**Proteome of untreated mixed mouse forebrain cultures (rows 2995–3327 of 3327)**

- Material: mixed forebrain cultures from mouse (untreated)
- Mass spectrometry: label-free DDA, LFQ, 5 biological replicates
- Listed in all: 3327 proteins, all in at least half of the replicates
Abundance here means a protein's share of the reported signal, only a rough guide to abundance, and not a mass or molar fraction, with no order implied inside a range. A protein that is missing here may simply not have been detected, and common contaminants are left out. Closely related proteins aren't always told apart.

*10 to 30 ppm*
- 2410002F23Rik, RIKEN cDNA 2410002F23 gene
- Arhgap21, Rho GTPase-activating protein 21
- Arpc1b, Actin-related protein 2/3 complex subunit 1B
- Asph, Aspartyl/asparaginyl beta-hydroxylase
- Avl9, Late secretory pathway protein AVL9 homolog
- Bcas3, BCAS3 microtubule associated cell migration factor
- Brinp2, BMP/retinoic acid-inducible neural-specific protein 2
- Bscl2, Seipin
- Ccdc127, Coiled-coil domain-containing protein 127
- Cers2, Ceramide synthase 2
- Clcn4, H(+)/Cl(-) exchange transporter 4
- Dcc, Netrin receptor DCC
- Dgkd, Diacylglycerol kinase delta
- Dgkz, Diacylglycerol kinase zeta
- Dguok, Deoxyguanosine kinase, mitochondrial
- Disp2, Protein dispatched homolog 2
- Dnajc10, DnaJ homolog subfamily C member 10
- Eepd1, Endonuclease/exonuclease/phosphatase family domain-containing protein 1
- Fmn2, Formin-2
- Fxn, Frataxin, mitochondrial
- Hdac4, Histone deacetylase 4
- Hdgf, Hepatoma-derived growth factor
- Herc2, E3 ubiquitin-protein ligase HERC2
- Igfbp2, Insulin-like growth factor-binding protein 2
- Ist1, IST1 homolog
- L2hgdh, L-2-hydroxyglutarate dehydrogenase, mitochondrial
- Lin7b, Protein lin-7 homolog B
- Man2b2, Epididymis-specific alpha-mannosidase
- Mars2, Methionine--tRNA ligase, mitochondrial
- Micu2, Calcium uptake protein 2, mitochondrial
- Msi1, RNA-binding protein Musashi homolog 1
- Nol3, Nucleolar protein 3
- Pacsin3, Protein kinase C and casein kinase II substrate protein 3
- Parp1, Poly [ADP-ribose] polymerase 1
- Pcyt2, Ethanolamine-phosphate cytidylyltransferase
- Pde1a, Dual specificity calcium/calmodulin-dependent 3',5'-cyclic nucleotide phosphodiesterase 1A
- Prkaa2, 5'-AMP-activated protein kinase catalytic subunit alpha-2
- Rragb, Ras-related GTP-binding protein B
- Sik3, Serine/threonine-protein kinase SIK3
- Slc15a2, Solute carrier family 15 member 2
- Slc44a1, Choline transporter-like protein 1
- Snap23, Synaptosomal-associated protein 23
- Snapin, SNARE-associated protein Snapin
- Snrpb2, U2 small nuclear ribonucleoprotein B''
- Spon1, Spondin-1
- Srp9, Signal recognition particle 9 kDa protein
- St8sia3, Alpha-N-acetylneuraminate alpha-2,8-sialyltransferase ST8SIA3
- Tmem256, Transmembrane protein 256
- Tmt1a, Methyltransferase like 7A1
- Tsc2, Tuberin
- Ube2j1, Ubiquitin-conjugating enzyme E2 J1
- Usp32, Ubiquitin carboxyl-terminal hydrolase 32
- Wasl, Actin nucleation-promoting factor WASL

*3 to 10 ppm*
- Abcb8, Mitochondrial potassium channel ATP-binding subunit
- Acad11, Acyl-CoA dehydrogenase family member 11
- Acox3, Peroxisomal acyl-coenzyme A oxidase 3
- Adam10, Disintegrin and metalloproteinase domain-containing protein 10
- Adcy8, Adenylate cyclase type 8
- Agrn, Agrin
- Aig1, Androgen-induced gene 1 protein
- Akr1e2, 1,5-anhydro-D-fructose reductase
- Ankh, Mineralization regulator ANKH
- Ankrd28, Serine/threonine-protein phosphatase 6 regulatory ankyrin repeat subunit A
- Ankrd50, Ankyrin repeat domain 50
- Araf, Serine/threonine-protein kinase A-Raf
- Arln, Sarcoplasmic/endoplasmic reticulum calcium ATPase regulator ARLN
- Atg101, Autophagy-related protein 101
- Atp6v0a2, V-type proton ATPase 116 kDa subunit a 2
- Atrx, Transcriptional regulator ATRX
- Bag1, BAG family molecular chaperone regulator 1
- Bckdk, Branched-chain alpha-ketoacid dehydrogenase kinase
- Bltp1, Bridge-like lipid transfer protein family member 1
- Bnip1, Vesicle transport protein SEC20
- Bnip3, BCL2/adenovirus E1B 19 kDa protein-interacting protein 3
- Borcs5, BLOC-1-related complex subunit 5
- Btbd17, BTB/POZ domain-containing protein 17
- C1qtnf5, Complement C1q tumor necrosis factor-related protein 5
- Ca2, Carbonic anhydrase 2
- Cacna1b, Voltage-dependent N-type calcium channel subunit alpha-1B
- Carmil2, Capping protein, Arp2/3 and myosin-I linker protein 2
- Cc2d1a, Coiled-coil and C2 domain-containing protein 1A
- Ccdc92, Coiled-coil domain-containing protein 92
- Cdc16, Cell division cycle protein 16 homolog
- Cdh12, Cadherin-12
- Cdh4, Cadherin-4
- Cdh6, Cadherin-6
- Cdk17, Cyclin-dependent kinase 17
- Cdk5r2, Cyclin-dependent kinase 5 activator 2
- Cdkl5, Cyclin-dependent kinase-like 5
- Cds1, Phosphatidate cytidylyltransferase 1
- Celsr2, Cadherin EGF LAG seven-pass G-type receptor 2
- Chn1, N-chimaerin
- Clip3, CAP-Gly domain-containing linker protein 3
- Cluh, Clustered mitochondria protein homolog
- Cnnm2, Metal transporter CNNM2
- Cnpy4, Protein canopy homolog 4
- Commd5, COMM domain-containing protein 5
- Comtd1, Catechol O-methyltransferase domain-containing protein 1
- Cops7b, COP9 signalosome complex subunit 7b
- Coq6, Ubiquinone biosynthesis monooxygenase COQ6, mitochondrial
- Coq7, NADPH-dependent 3-demethoxyubiquinone 3-hydroxylase, mitochondrial
- Cox18, Cytochrome c oxidase assembly protein COX18, mitochondrial
- Cplx3, Complexin-3
- Cpsf3, Cleavage and polyadenylation specificity factor subunit 3
- Ctsz, Cathepsin Z
- Cul4b, Cullin-4B
- D2hgdh, D-2-hydroxyglutarate dehydrogenase, mitochondrial
- Ddrgk1, DDRGK domain-containing protein 1
- Ddx18, ATP-dependent RNA helicase DDX18
- Ddx46, Probable ATP-dependent RNA helicase DDX46
- Degs1, Sphingolipid delta(4)-desaturase DES1
- Dhx29, ATP-dependent RNA helicase DHX29
- Dlgap2, Disks large-associated protein 2
- Dmac2l, ATP synthase subunit s, mitochondrial
- Dnajb12, DnaJ homolog subfamily B member 12
- Dnajb2, DnaJ homolog subfamily B member 2
- Dnajb6, DnaJ homolog subfamily B member 6
- Dpm3, Dolichol-phosphate mannosyltransferase subunit 3
- Dpp8, Dipeptidyl peptidase 8
- Dyrk1a, Dual specificity tyrosine-phosphorylation-regulated kinase 1A
- Eif1ax/Eif1a, Eukaryotic translation initiation factor 1A, X-chromosomal
- Eif2b4, Translation initiation factor eIF2B subunit delta
- Elmo1, Engulfment and cell motility protein 1
- Epha5, Ephrin type-A receptor 5
- Etnk1, Ethanolamine kinase 1
- Exoc6, Exocyst complex component 6
- F8a1, 40-kDa huntingtin-associated protein
- Fam114a2, Protein FAM114A2
- Fam131b, Protein FAM131B
- Fam171a1, Family with sequence similarity 171, member A1
- Fam210a, Protein FAM210A
- Fam234a, Protein FAM234A
- Fam91a1, Protein FAM91A1
- Ferry3, FERRY endosomal RAB5 effector complex subunit 3
- Fez1, Fasciculation and elongation protein zeta-1
- Fhit, Bis(5'-adenosyl)-triphosphatase
- Fkbp5, Peptidyl-prolyl cis-trans isomerase FKBP5
- Flad1, FAD synthase
- Ftl1, Ferritin light chain 1
- Galnt16, Polypeptide N-acetylgalactosaminyltransferase 16
- Gdpd5, Glycerophosphodiester phosphodiesterase domain-containing protein 5
- Gfer, FAD-linked sulfhydryl oxidase ALR
- Gga3, ADP-ribosylation factor-binding protein GGA3
- Ggh, Gamma-glutamyl hydrolase
- Golga5, Golgin subfamily A member 5
- Golim4, Golgi integral membrane protein 4
- Gpr107, Protein GPR107
- Gprin3, G protein-regulated inducer of neurite outgrowth 3
- Gramd1a, Protein Aster-A
- H1f10, H1 histone family, member X
- H2bu2/H2bc26/H2bc21, H2B.U histone 2
- Hbb-y, Hemoglobin subunit epsilon-Y2
- Hcfc1, Host cell factor 1
- Hdac11, Histone deacetylase 11
- Hddc2, 5'-deoxynucleotidase HDDC2
- Heatr5b, HEAT repeat-containing protein 5B
- Homer2, Homer protein homolog 2
- Ifitm3, Interferon-induced transmembrane protein 3
- Ilk, Scaffold protein ILK
- Itpka, Inositol-trisphosphate 3-kinase A
- Jup, Junction plakoglobin
- Kcnc1, Voltage-gated potassium channel KCNC1
- Kiaa0319l, Dyslexia-associated protein KIAA0319-like protein
- Kyat1, Kynurenine--oxoglutarate transaminase 1
- Lemd2, LEM domain-containing protein 2
- Lmtk2, Serine/threonine-protein kinase LMTK2
- Lrfn4, Leucine-rich repeat and fibronectin type-III domain-containing protein 4
- Lrp1b, Low-density lipoprotein receptor-related protein 1B
- Lrrfip2, Leucine-rich repeat flightless-interacting protein 2
- Luc7l2, Putative RNA-binding protein Luc7-like 2
- Luc7l3, Luc7-like protein 3
- Lzic, Protein LZIC
- Macrod2, ADP-ribose glycohydrolase MACROD2
- Mag, Myelin-associated glycoprotein
- Man2c1, Alpha-mannosidase 2C1
- Map4k5, Mitogen-activated protein kinase kinase kinase kinase 5
- Map7d2, MAP7 domain-containing protein 2
- Mapk8ip1, C-Jun-amino-terminal kinase-interacting protein 1
- Mfap1, Microfibrillar-associated protein 1
- Mfsd6, Major facilitator superfamily domain-containing protein 6
- Mindy2, Ubiquitin carboxyl-terminal hydrolase MINDY-2
- Mios, GATOR2 complex protein MIOS
- Mrpl20, Large ribosomal subunit protein bL20m
- Mrps18b, Small ribosomal subunit protein mS40
- Mrps25, Small ribosomal subunit protein mS25
- Mta1, Metastasis-associated protein MTA1
- Mtmr1, Phosphatidylinositol-3-phosphate phosphatase MTMR1
- Mtss2, Protein MTSS 2
- Myo16, Unconventional myosin-XVI
- Naa35, N-alpha-acetyltransferase 35, NatC auxiliary subunit
- Nat10, RNA cytidine acetyltransferase
- Ncan, Neurocan core protein
- Nck2, Cytoplasmic protein NCK2
- Nell2, Protein kinase C-binding protein NELL2
- Nherf2, Na(+)/H(+) exchange regulatory cofactor NHE-RF2
- Nisch, Nischarin
- Nlgn4l, Neuroligin 4-like
- Nme3, Nucleoside diphosphate kinase 3
- Nop2, 28S rRNA (cytosine-C(5))-methyltransferase
- Nudt16, U8 snoRNA-decapping enzyme
- Nudt16l1, Tudor-interacting repair regulator protein
- Nudt4, Diphosphoinositol polyphosphate phosphohydrolase 2
- Nup107, Nuclear pore complex protein Nup107
- Nup35, Nucleoporin NUP35
- Nwd2, NACHT and WD repeat domain-containing protein 2
- Ormdl2/Ormdl1, ORM1-like protein 2
- Os9, Protein OS-9
- Oscp1, Protein OSCP1
- Palm3, Paralemmin-3
- Pam, Peptidyl-glycine alpha-amidating monooxygenase
- Parvb, Beta-parvin
- Pdcd11, Protein RRP5 homolog
- Pigk, GPI-anchor transamidase
- Pik3c3, Phosphatidylinositol 3-kinase catalytic subunit type 3
- Plat, Tissue-type plasminogen activator
- Plekha5, Pleckstrin homology domain containing, family A member 5
- Ppat, Amidophosphoribosyltransferase
- Ppp1r12c, Protein phosphatase 1 regulatory subunit 12C
- Ppp1r13b, Apoptosis-stimulating of p53 protein 1
- Prcp, Lysosomal Pro-X carboxypeptidase
- Prpf38a, Pre-mRNA-splicing factor 38A
- Prrc1, Protein PRRC1
- Prrc2a, Protein PRRC2A
- Psmb3, Proteasome subunit beta type-3
- Psmf1, Proteasome inhibitor PI31 subunit
- Pten, Phosphatidylinositol 3,4,5-trisphosphate 3-phosphatase and dual-specificity protein phosphatase PTEN
- Ptk2b, Protein-tyrosine kinase 2-beta
- Ptpre, Receptor-type tyrosine-protein phosphatase epsilon
- Pum2, Pumilio homolog 2
- Rab22a, Ras-related protein Rab-22A
- Rabgap1l, Rab GTPase-activating protein 1-like
- Rbbp7, Histone-binding protein RBBP7
- Rbfox3, RNA binding protein fox-1 homolog 3
- Rbm26, RNA-binding protein 26
- Rcc2, Protein RCC2
- Rell2, RELT-like protein 2
- Rem2, GTP-binding protein REM 2
- Rnf11, RING finger protein 11
- Rnh1, Ribonuclease inhibitor
- Rps6ka3, Ribosomal protein S6 kinase alpha-3
- Rsl1d1, Ribosomal L1 domain-containing protein 1
- Sap18, Histone deacetylase complex subunit SAP18
- Sdf2l1, Stromal cell-derived factor 2-like protein 1
- Sema4d, Semaphorin-4D
- Serhl, Serine hydrolase-like protein
- Serinc1, Serine incorporator 1
- Serpinb6, Serpin B6
- Setd7, Histone-lysine N-methyltransferase SETD7
- Sgtb, Small glutamine-rich tetratricopeptide repeat-containing protein beta
- Shc3, SHC-transforming protein 3
- Sipa1l2, Signal-induced proliferation-associated 1-like protein 2
- Slc12a6, Solute carrier family 12 member 6
- Slc25a10, Mitochondrial dicarboxylate carrier
- Slc25a44, Solute carrier family 25 member 44
- Slc39a6, Zinc transporter ZIP6
- Slc39a7, Zinc transporter SLC39A7
- Slc49a4, Solute carrier family 49 member 4
- Slc8a3, Sodium/calcium exchanger 3
- Sms, Spermine synthase
- Snw1, SNW domain-containing protein 1
- Snx16, Sorting nexin-16
- Spag9, C-Jun-amino-terminal kinase-interacting protein 4
- Spock2, Testican-2
- Srrt, Serrate RNA effector molecule homolog
- Stau2, Double-stranded RNA-binding protein Staufen homolog 2
- Stk24, Serine/threonine-protein kinase 24
- Stxbp6, Syntaxin-binding protein 6
- Sumo2, Small ubiquitin-related modifier 2
- Supt5h, Transcription elongation factor SPT5
- Tacc1, Transforming acidic coiled-coil-containing protein 1
- Tars2, Threonine--tRNA ligase, mitochondrial
- Tbl1xr1/Tbl1x, F-box-like/WD repeat-containing protein TBL1XR1
- Thoc2, THO complex subunit 2
- Thsd7a, Thrombospondin type-1 domain-containing protein 7A
- Timm17a, Mitochondrial import inner membrane translocase subunit Tim17-A
- Tlcd4, TLC domain-containing protein 4
- Tm7sf2, Delta(14)-sterol reductase TM7SF2
- Tmcc2, Transmembrane and coiled-coil domains protein 2
- Tmem106b, Transmembrane protein 106B
- Tmem165, Putative divalent cation/proton antiporter TMEM165
- Tmem178b, Transmembrane protein 178B
- Tmem9, Proton-transporting V-type ATPase complex assembly regulator TMEM9
- Tnks1bp1, 182 kDa tankyrase-1-binding protein
- Tpbg, Trophoblast glycoprotein
- Tpmt, Thiopurine S-methyltransferase
- Trappc14, Trafficking protein particle complex subunit 14
- Trip11, Thyroid hormone receptor interactor 11
- Trpm3, Transient receptor potential cation channel subfamily M member 3
- Tsc1, Hamartin
- Tsc22d2, TSC22 domain family protein 2
- Ttc1, Tetratricopeptide repeat protein 1
- Ttl, Tubulin--tyrosine ligase
- Txndc15, Thioredoxin domain-containing protein 15
- Txndc17, Thioredoxin domain-containing protein 17
- Txndc9, Thioredoxin domain-containing protein 9
- Ube3c, Ubiquitin-protein ligase E3C
- Ubxn2b, UBX domain-containing protein 2B
- Ugt1a6, UDP-glucuronosyltransferase 1A6
- Utrn, Utrophin
- Vezt, Vezatin
- Vldlr, Very low-density lipoprotein receptor
- Vps33b, Vacuolar protein sorting-associated protein 33B
- Vps37b, Vacuolar protein sorting-associated protein 37B
- Vps51, Vacuolar protein sorting-associated protein 51 homolog
- Vps8, Vacuolar protein sorting-associated protein 8 homolog
- Wars2, Tryptophan--tRNA ligase, mitochondrial
- Wbp11, WW domain-binding protein 11
- Wbp2, WW domain-binding protein 2
- Wdr26, WD repeat-containing protein 26
- Wwox, WW domain-containing oxidoreductase
- Ybx3, Y-box-binding protein 3
- Ylpm1, YLP motif-containing protein 1
- Zc3h14, Zinc finger CCCH domain-containing protein 14
- Zwint, Outer kinetochore KNL1 complex subunit ZWINT
- Zyx, Zyxin

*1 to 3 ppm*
- Acy1, Aminoacylase-1
- Bcar1, Breast cancer anti-estrogen resistance protein 1
- Ccdc91, Coiled-coil domain-containing protein 91
- Champ1, Chromosome alignment-maintaining phosphoprotein 1
- Creb1/Atf1, Cyclic AMP-responsive element-binding protein 1
- Dnajb14, DnaJ homolog subfamily B member 14
- Jmy, Junction-mediating and -regulatory protein
- Megf8, Multiple epidermal growth factor-like domains protein 8
- Ndfip2, NEDD4 family-interacting protein 2
- Pcsk1, Neuroendocrine convertase 1
- Plpp1, Phospholipid phosphatase 1
- Q8K207, Uncharacterized protein C1orf21 homolog
- Slc24a3, Sodium/potassium/calcium exchanger 3
- Stk25, Serine/threonine-protein kinase 25
- Ston2, Stonin-2
- Tmem41b, Transmembrane protein 41B
- Wdr33, pre-mRNA 3' end processing protein WDR33
- Zc3h18, Zinc finger CCCH domain-containing protein 18